WD repeat-containing protein 18 (Wdr18), Mus musculus

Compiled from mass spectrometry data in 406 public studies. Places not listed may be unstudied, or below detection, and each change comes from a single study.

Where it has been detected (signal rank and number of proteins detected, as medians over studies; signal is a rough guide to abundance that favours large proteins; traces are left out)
  mini-oocytes — #660 of 6000 (1 study)
  gastruloids — #620 of 5000 (1 study)
  hepatoma cells — #820 of 8600 (1 study)
  CGR8 cells — #890 of 6000 (1 study)
  neural progenitor cells — #850 of 4600 (2 studies, 760 to 940)
  embryonic stem cells — #970 of 4900 (26 studies, middle half 760 to 1500)
  anterior presomitic mesoderm — #1200 of 7500 (1 study)
  somites — #1200 of 7500 (1 study)
  posterior presomitic mesoderm — #1300 of 7400 (1 study)
  blastocyst — #990 of 4300 (4 studies, 810 to 1300)
  hematopoietic progenitor cells — #1200 of 6600 (1 study)
  immortalized bone marrow-derived macrophages — #1100 of 5100 (3 studies, 520 to 1300)
  head — #1200 of 5800 (1 study)
  IMG microglial cells — #1400 of 7700 (2 studies, 1200 to 1700)
  pluripotent stem cells — #1400 of 7000 (1 study)
  J774A.1 cells — #1300 of 5900 (1 study)
  LLC cells — #1300 of 5500 (1 study)
  N9 microglia — #1400 of 6300 (1 study)
  kidney medullary cells — #1100 of 4200 (1 study)
  Y1 cells — #1000 of 3400 (1 study)
  activated CD4+ T cells — #1200 of 4600 (2 studies)
  BMA3.1A7 cells — #1300 of 5500 (1 study)
  embryo head — #1500 of 7400 (1 study)
  colon epithelium (Mus musculus with Citrobacter rodentium) — #1400 of 6300 (1 study)
  blood progenitor cells — #1600 of 8300 (1 study)
  retinal progenitor cells — #1200 of 4700 (1 study)
  activated B cells — #1600 of 7800 (2 studies)
  muscle satellite cells — #940 of 2700 (1 study)
  CD8+ T cells — #1500 of 6600 (13 studies, middle half 1400 to 1600)
  macrophages — #1400 of 5500 (2 studies)
  spermatogonia — #1500 of 5900 (2 studies, 1000 to 1900)
  activated splenocytes — #1400 of 5000 (1 study)
  inhibitory forebrain neurons — #1200 of 3800 (1 study)
  fibroblasts — #1600 of 6400 (2 studies, 1000 to 2100)
  BV-2 cells — #1600 of 6100 (4 studies, 1300 to 1900)
  primary myoblasts — #1400 of 5000 (2 studies, 1100 to 1700)
  CD4+ T cells — #1700 of 7100 (7 studies, 1400 to 2800)
  Ba/F3 cells — #1500 of 5300 (2 studies)
  T-cell blasts — #1300 of 4100 (1 study)
  oocytes — #1400 of 4700 (2 studies, 650 to 2200)
  Neuro-2a cells — #1700 of 6900 (3 studies, 1500 to 1800)
  neural stem cells — #1300 of 4000 (3 studies, 980 to 1900)
  cardiac outflow tract — #1700 of 6200 (1 study)
  MH22a cells — #1700 of 6300 (1 study)
  forebrain excitatory neurons — #1500 of 4700 (1 study)
  lung adenocarcinoma cells — #1600 of 5500 (1 study)
  natural killer cells — #1500 of 4600 (2 studies, 960 to 2000)
  cytotoxic T cells — #1800 of 6600 (5 studies, 1700 to 2200)
  full-grown oocytes — #1400 of 4200 (1 study)
  MEF cells — #1600 of 5100 (1 study)
  pancreatic cancer organoids — #1600 of 5100 (1 study)
  small cell lung cancer cells — #1700 of 5700 (1 study)
  AML12 cells — #1500 of 4100 (3 studies, 1000 to 2200)
  MutuDC cells — #1900 of 6400 (1 study)
  intestinal organoids — #1700 of 5300 (2 studies, 1500 to 2000)
  neocortex — #1700 of 5100 (1 study)
  mIMCD-3 cells — #1700 of 5100 (2 studies, 1300 to 2100)
  NSC-34 cells — #1900 of 6300 (1 study)
  forebrain — #2100 of 7600 (1 study)
  B cells — #2000 of 6800 (2 studies, 1500 to 2500)
  LM3 cells — #1800 of 5800 (1 study)
  AML cells — #1800 of 5600 (1 study)
  RAW264.7 cells — #1800 of 5300 (3 studies, 1800 to 2200)
  naive CD4+ T cells — #1500 of 3800 (3 studies, 1100 to 1600)
  embryonic fibroblasts — #1700 of 4800 (24 studies, middle half 1500 to 2100)
  mammary tumor cells — #1300 of 2700 (1 study)
  C2C12 myotubes — #1800 of 5400 (2 studies, 1400 to 2300)
  tail tendon — #1200 of 2300 (1 study)
  morula — #1000 of 1600 (3 studies, 890 to 1400)
  Hepa 1-6 cells — #2000 of 6100 (2 studies)
  spinal cord macrophages — #2400 of 8400 (1 study)
  ovary — #2100 of 6900 (2 studies, 2000 to 2200)
  neuroblastoma tumor — #2400 of 8200 (2 studies, 1600 to 3100)
  forearm bone — #2100 of 6400 (1 study)
  naive CD8+ T cells — #1800 of 4700 (2 studies, 1600 to 2000)
  spermatocytes — #2200 of 7000 (1 study)
  splenic red pulp macrophages — #2100 of 6400 (1 study)
  pancreatic cancer cells — #2200 of 7100 (1 study)
  thymus — #2400 of 7800 (3 studies, 1800 to 2400)
  submandibular gland — #1600 of 3600 (1 study)
  spleen B cells — #2100 of 5900 (2 studies, 2000 to 2100)
  8-cell embryo — #1700 of 3900 (2 studies)
  spinal cord stem cell cultures — #1900 of 4900 (1 study)
  T cells — #2100 of 6100 (3 studies, 1300 to 2400)
  embryo — #2000 of 5400 (2 studies, 950 to 3000)
  muscle stem cells — #2100 of 5900 (2 studies, 1800 to 2400)
  NIH-3T3 cells — #1900 of 4900 (5 studies, 1700 to 2300)
  fetal liver HSPCs — #1700 of 3800 (1 study)
  primary neurons — #2700 of 9200 (1 study)
  pelvis — #2200 of 6100 (1 study)
  bone marrow pro/pre-B cells — #1800 of 4200 (1 study)
  EpH4 cells — #1200 of 1800 (1 study)
  marginal zone B cells — #2000 of 4900 (1 study)
  splenic marginal zone B cells — #2000 of 4900 (1 study)
  TtT/GF cells — #1300 of 2000 (1 study)
  NCU10K cells — #1700 of 3600 (1 study)
  C2C12 cells — #2300 of 6100 (2 studies, 1800 to 2700)
  preosteoclasts — #2200 of 5600 (1 study)
  pancreatic epithelial cells — #2100 of 5400 (1 study)
  hepatocytes — #2500 of 7100 (2 studies, 2400 to 2600)
  femur — #2300 of 6200 (1 study)
  lineage-negative bone marrow cells — #1900 of 4000 (1 study)
  podocytes — #2600 of 7400 (1 study)
  immortalized macrophages — #2100 of 4900 (1 study)
  cerebral microvessels — #1400 of 2300 (1 study)
  jejunum — #2500 of 6700 (2 studies, 2100 to 2900)
  peritoneal mast cells — #2100 of 4700 (1 study)
  B16 cells — #2300 of 5600 (1 study)
  Pfa1 embryonic fibroblasts — #1600 of 2800 (1 study)
  spleen T cells — #1800 of 3300 (1 study)
  preCFU-E bone marrow progenitors — #2000 of 4400 (1 study)
  tenocytes — #2400 of 6200 (1 study)
  skin fibroblasts — #2200 of 5400 (1 study)
  cortical neurons — #2300 of 5800 (6 studies, 1800 to 4200)
  peritoneal exudate cells — #2100 of 4700 (1 study)
  cultured microglia — #2600 of 7000 (1 study)
  round spermatids — #2500 of 6100 (2 studies, 2200 to 2700)
  pre-B cells — #1800 of 3100 (1 study)
  Th17 cells — #1800 of 3100 (1 study)
  glomeruli — #3100 of 9700 (1 study)
  KP-1 cells — #1900 of 3600 (1 study)
  colon — #2800 of 7500 (5 studies, 2100 to 4200)
  iKras PDAC cells — #2300 of 5100 (1 study)
  RAW264.7 cells (Mus musculus with Streptococcus suis) — #1700 of 2800 (1 study)
  bEnd.3 cells — #2400 of 5300 (2 studies, 2300 to 2400)
  γδT17 cells — #2500 of 6100 (1 study)
  colon (Mus musculus with Citrobacter rodentium) — #2200 of 4700 (1 study)
  MIN6 cells — #2400 of 5600 (2 studies, 1400 to 3500)
  Th2 cells — #2800 of 7200 (2 studies, 2700 to 2900)
  embryonic cerebral cortex — #2600 of 6200 (2 studies, 2000 to 3200)
  liver sinusoidal endothelial cells — #2700 of 6500 (1 study)
  lymph node T cells — #2800 of 7000 (1 study)
  spinal cord neural stem cells — #2400 of 5400 (1 study)
  ML-1 cells — #2800 of 7000 (1 study)
  lung tumor — #2200 of 4400 (1 study)
  cortical cultures (Mus musculus with Human alphaherpesvirus 1) — #2200 of 4100 (1 study)
  cortical neurons (Mus musculus with West Nile virus) — #2400 of 4800 (1 study)
  calvarial osteoblasts — #2400 of 4800 (1 study)
  preMegE bone marrow progenitors — #2200 of 4200 (1 study)
  testis — #2800 of 6600 (6 studies, 1800 to 3300)
  cortical astrocytes — #2800 of 6500 (1 study)
  spleen — #2800 of 6300 (12 studies, middle half 2000 to 3400)
  dentate gyrus granule cell layer — #2100 of 3700 (1 study)
  bone marrow-derived macrophages — #2800 of 6100 (9 studies, middle half 2300 to 3100)
  induced regulatory T cells — #2200 of 3800 (1 study)
  peritoneal macrophages — #2900 of 6800 (1 study)
  calvaria — #2400 of 4600 (1 study)
  cortical cultures — #2400 of 4200 (1 study)
  bone marrow monocytes — #2300 of 4100 (1 study)
  B16-F10 cells — #3100 of 7400 (1 study)
  paw skin — #3000 of 6900 (2 studies, 2700 to 3400)
  MII oocytes — #2700 of 5200 (2 studies, 2300 to 3100)
  diaphragm — #2900 of 6100 (1 study)
  reprogrammed hepatocytes — #2300 of 3800 (1 study)
  bone marrow neutrophils — #2200 of 3400 (1 study)
  KPK cells — #2300 of 3700 (1 study)
  GT1-7 cells — #2500 of 4200 (1 study)
  microglia — #3000 of 6100 (8 studies, middle half 2000 to 3400)
  intestinal epithelial cells — #3300 of 7300 (1 study)
  granulosa cells — #2200 of 3200 (1 study)
  hippocampal neurons — #3300 of 7300 (2 studies, 2800 to 3800)
  blood basophils — #2400 of 3700 (1 study)
  small intestine epithelium — #2600 of 4200 (2 studies, 1900 to 3300)
  colon epithelial cells — #3100 of 5800 (4 studies, 2100 to 3400)
  Hoxb8 progenitor cells — #2800 of 4800 (1 study)
  late 1-cell embryo — #2900 of 5200 (2 studies, 2900 to 3000)
  bone marrow — #3600 of 7600 (2 studies, 3500 to 3600)
  alveolar type 2 cells — #2500 of 3700 (1 study)
  cardiomyocytes — #3000 of 5500 (1 study)
  retina — #3200 of 6100 (5 studies, 2400 to 4700)
  muscle — #2400 of 3500 (1 study)
  skeletal muscle — #3600 of 7500 (2 studies, 3400 to 3800)
  liver-recruited macrophages — #2800 of 4600 (1 study)
  astrocytes — #3500 of 6800 (2 studies, 3000 to 3900)
  cortico-hippocampal neurons — #2600 of 4000 (1 study)
  stomach — #3700 of 7700 (3 studies, 2800 to 4200)
  lung fibroblasts — #3500 of 7100 (1 study)
  gonadal white adipocytes — #3700 of 7600 (1 study)
  CLU177 cells — #2800 of 4100 (1 study)
  kidney tubules — #3500 of 6600 (1 study)
  brain endothelial cells — #3500 of 6400 (2 studies, 3200 to 3800)
  kidney — #3600 of 6700 (11 studies, middle half 3200 to 4300)
  pancreatic islets — #3700 of 7200 (4 studies, 2700 to 5400)
  visceral adipose tissue — #4100 of 8700 (1 study)
  nucleus pulposus — #2900 of 4300 (1 study)
  late 2-cell embryo — #3300 of 5200 (2 studies, 3100 to 3400)
  cancer-associated fibroblasts — #3400 of 5500 (1 study)
  lung — #3800 of 7000 (9 studies, middle half 3200 to 4300)
  cerebellum — #3700 of 6500 (2 studies, 3500 to 3900)
  liver — #3700 of 6400 (27 studies, middle half 3400 to 4200)
  glomerulus — #3600 of 6100 (3 studies, 1900 to 4300)
  midbrain — #3300 of 5100 (1 study)
  subcutaneous adipose tissue — #4300 of 8700 (1 study)
  cortex — #3800 of 6700 (1 study)
  small intestine — #3600 of 6000 (2 studies, 3200 to 4000)
  heart — #3700 of 6500 (3 studies, 2400 to 4100)
  pericytes — #3300 of 5000 (1 study)
  ileum — #3700 of 6100 (1 study)
  large intestine — #4000 of 7300 (1 study)
  blood myeloid cells — #3700 of 6000 (1 study)
  brown adipose tissue — #3600 of 5700 (4 studies, 2400 to 4300)
  epididymal white adipose tissue — #3900 of 6700 (2 studies, 3000 to 4900)
  distal colon — #3700 of 6000 (1 study)
  striatum — #3600 of 5700 (3 studies, 2800 to 3800)
  pancreas — #4100 of 7400 (2 studies, 4000 to 4300)
  kidney glomerulus — #4500 of 8800 (1 study)
  dorsal root ganglion — #4600 of 8800 (2 studies, 4200 to 4900)
  spinal cord — #4100 of 6900 (1 study)
  cerebral cortex — #4100 of 6800 (5 studies, 3000 to 4800)
  brain — #4200 of 7000 (12 studies, middle half 3600 to 4800)
  hippocampus — #4200 of 6800 (7 studies, 3500 to 5100)
  adipose tissue — #4100 of 6500 (1 study)
  E0771 cells — #4000 of 6000 (1 study)
  gonadal adipose tissue — #4200 of 6400 (1 study)
  intestine — #4600 of 7800 (2 studies, 4600 to 4700)
  mast cells — #4400 of 6600 (1 study)
  sciatic nerve — #4600 of 7100 (2 studies, 4400 to 4800)
  thoracic aorta — #5000 of 7900 (1 study)
  thalamus — #5900 of 8800 (1 study)

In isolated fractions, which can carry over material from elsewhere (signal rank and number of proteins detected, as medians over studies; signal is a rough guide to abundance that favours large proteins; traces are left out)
  C2C12 cells, nucleus — #260 of 5800 (1 study)
  embryonic stem cells, mitotic chromosomes — #240 of 3100 (1 study)
  pluripotent stem cells, chromatin — #400 of 5600 (1 study)
  early differentiated embryonic stem cells, chromatin — #440 of 4200 (1 study)
  embryonic stem cells, chromatin — #490 of 3900 (4 studies, 370 to 760)
  brain, pericentric heterochromatin — #430 of 2800 (1 study)
  leptotene/zygotene spermatocytes, chromatin — #340 of 1700 (1 study)
  embryonic stem cells, nucleus — #540 of 4200 (3 studies, 370 to 1100)
  brain, nucleus — #480 of 3100 (1 study)
  embryonic stem cells, nuclear extract — #520 of 3200 (2 studies, 320 to 720)
  epiblast stem cells, chromatin — #590 of 4000 (1 study)
  liver, pericentric heterochromatin — #470 of 2100 (1 study)
  forebrain excitatory neurons, nucleus — #470 of 2100 (1 study)
  pachytene/diplotene/diakinesis spermatocytes, chromatin — #480 of 2000 (1 study)
  stem cells, chromatin — #780 of 4300 (1 study)
  hepatic stellate cells, membranes — #800 of 3900 (1 study)
  embryonic stem cells, cytosol — #750 of 3300 (1 study)
  liver, nucleus — #690 of 2800 (1 study)
  J774 macrophages, light membranes — #840 of 3100 (1 study)
  mesothelial cells, membranes — #1200 of 6000 (1 study)
  small intestinal epithelial cells, membranes — #1400 of 6400 (1 study)
  liver, nuclear extract — #1500 of 6500 (1 study)
  bone marrow, cytoplasm — #2000 of 8000 (1 study)
  bone marrow, membranes — #2200 of 8900 (1 study)
  lung, nuclear extract — #2200 of 7400 (1 study)

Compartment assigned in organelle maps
  nucleus — liver, RAW264.7 cells
  nucleus, non-chromatin — E14TG2a cells

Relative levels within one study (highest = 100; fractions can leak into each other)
  blastocyst 100, morula 63, 8-cell embryo 44, late 1-cell embryo 19, down to late 2-cell embryo 13
  microglia 100, BV-2 cells 66, cultured microglia 34
  paw skin 100, dorsal root ganglion 71, dorsal spinal cord 40, sciatic nerve 36
  fractions of neural stem cells: nucleus 100, whole 40, cytosol 26
  fractions of 4T1 cells: small extracellular vesicles 100, 2800 g pellet 34, blebbisomes 20, large extracellular vesicles 17

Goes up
  8-cell embryo vs 4-cell embryo [mouse oocytes and preimplantation embryos]: 2.4x (n=3)
  LPS + IL-4 stimulation vs naive [primary B cells from mouse lymph nodes, activated in culture]: 1.6x (n=3)
  activated vs naive [primary B cells from mouse lymph nodes]: 1.8x (n=3)
  anti-IgM (40 h) vs naive [B cells purified from lymph nodes of adult C57BL/6 mice]: 1.6x (n=3)
  anti-IgM + anti-CD40 (40 h) vs naive [B cells purified from lymph nodes of adult C57BL/6 mice]: 1.8x (n=3)
  anti-IgM + anti-CD40 + IL-4 (40 h) vs naive [B cells purified from lymph nodes of adult C57BL/6 mice]: 1.6x (n=3)
  blastocyst vs full-grown oocyte [blastocysts from C57BL/6J female x PWK/PhJ male mice, cultured in vitro from 8-cell embryos vs full-grown oocytes of C57BL/6J female mice]: 10x (n=2)
  CD3/CD28 stimulation for 48 h vs not stimulated, Foxk1 knockout [CD8+ T cells from wild-type mice]: 1.8x (n=4)
  CYLD-deficient vs wild-type, day 3 of reprogramming [mouse embryonic fibroblasts and early iPSC colonies during reprogramming with Yamanaka factors]: 1.6x (n=3)
  CYLD-deficient vs wild-type, day 4 of reprogramming [mouse embryonic fibroblasts and early iPSC colonies during reprogramming with Yamanaka factors]: 1.6x (n=3)
  heterozygous Chchd10 mutant knock-in vs wild type [heart tissue of mice]: 1.6x (n=4)
  APP NL-G-F knock-in vs wild type, 12 months old [CD11b-positive microglia isolated from cerebrum of mice]: 1.7x (n=3)
  4F mini-oocytes (day 21) vs in vivo fully grown oocytes [oocyte-like cells (mini-oocytes) induced in culture from mouse embryonic stem cells vs fully grown oocytes collected from ovaries of mice]: 3.2x (n=3)
  8F mini-oocytes (day 21) vs in vivo fully grown oocytes [oocyte-like cells (mini-oocytes) induced in culture from mouse embryonic stem cells vs fully grown oocytes collected from ovaries of mice]: 2.8x (n=3)

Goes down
  4 weeks vs 1 week of age [brain of C57BL/6J mice]: 2.2x (n=9)
  differentiated enterocyte-like state (Wnt inhibition with IWP-2) vs crypt-like state (Wnt stimulation with CHIR99021) [mini-gut organoids grown from mouse Lgr5+ intestinal stem cells in Matrigel]: 1.7x (n=3)
  differentiated (Wnt inhibition, IWP-2) vs crypt-like (Wnt stimulation, CHIR99021) [mini-gut organoids grown in Matrigel from mouse Lgr5+ intestinal stem cells]: 1.7x (n=3)
  4 weeks vs 1 week of age [kidney of C57BL/6J mice]: 2.2x (n=10)
  Slc33a1 knockout with empty vector vs Slc33a1 cDNA add-back [Slc33a1 knockout KPK mouse lung cancer cells]: 1.5x (n=3)
  4 weeks vs 1 week of age [liver of C57BL/6J mice]: 1.8x (n=10)
  IL-4 vs untreated [cultured primary mouse mast cells]: 2x (n=4)
  IgE and IL-4 vs untreated [cultured primary mouse mast cells]: 2x (n=4)
  cycloheximide vs control [mouse NIH/3T3 fibroblasts]: 2.5x (n=4)
  postnatal day 5 vs day 2 [oocytes isolated from mouse ovaries]: 1.8x (n=6)
  postnatal day 15 vs day 10 [oocytes isolated from mouse ovaries]: 2.4x (n=6)
  14-week-old vs 4-week-old females [sciatic nerve of C57BL/6J mice]: 1.6x (n=3)
  early diplotene vs late pachytene spermatocytes [sorted male germ cells from mouse testis]: 1.6x (n=3)

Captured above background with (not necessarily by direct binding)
  Myc-BirA*-TRIM67 deltaRING pull-down vs Myc-BirA* alone [streptavidin pull-downs of biotinylated proteins from cultured mouse embryonic cortical neurons]: 2.5x (n=2)
  EdU pulse vs DMSO control, harvested immediately [streptavidin pull-downs of EdU-labelled DNA-bound proteins from murine polyomavirus-infected C57 mouse embryonic fibroblasts]: 7.2x (n=5)
  SPIC-GFP pull-down vs wild-type control pull-down, 2i inhibitors and LIF for 3 days [anti-GFP pull-downs from nuclear extracts of mouse E14 embryonic stem cells]: quantified only in SPIC-GFP 2iL (n=3)
  SNF2H IP in wild-type cells vs mock IP in Snf2h knockout cells [anti-SNF2H pull-downs from mouse embryonic stem cells]: 2.3x (n=3)
  TELS1-V5-GFP induced pull-down vs uninduced control pull-down [GFP-trap pull-downs from mouse embryonic stem cells carrying inducible TELS1-V5-GFP]: 8.8x (n=2)
  anti-α1 IP vs anti-Gria2/3 control IP [immunoprecipitates from mouse olfactory bulb extract]: 5.9x (n=4)
  FLAG-Trnp1 pull-down vs untagged Trnp1 control [anti-FLAG pull-downs from nuclear extracts of mouse P19 cells expressing Trnp1]: 10x (n=3)
  anti-PRDM9 antibody IP vs rabbit serum mock IP [immunoprecipitates from nuclear extracts of mouse testis]: 19x (n=3)

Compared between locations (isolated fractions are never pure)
  brain capillary fraction vs whole brain lysate [Mus musculus]: 2.1x higher (n=4)
  dorsal spinal cord vs dorsal root ganglia [Mus musculus]: 1.7x lower (n=6)
  BFP-positive vs reporter-negative cells [FACS-sorted cells from mouse embryonic stem cell-derived gastruloids]: 1.5x higher (n=3)
  villi vs crypts, both pair-fed [Mus musculus]: 1.6x lower (n=7)
  kidney vs liver, ZT4 [Mus musculus nuclear extract]: 1.8x lower (n=3)
  kidney vs liver, ZT7 [Mus musculus nuclear extract]: 1.9x lower (n=3)
  lung vs liver, ZT7 [Mus musculus nuclear extract]: 2.4x lower (n=3)
  nucleus vs whole cell input [mouse neural stem cells]: 2.4x higher (n=4)
  nucleus vs cytosol [mouse neural stem cells]: 3.4x higher (n=4)
  thymus vs spleen [Mus musculus]: 1.9x lower (n=3)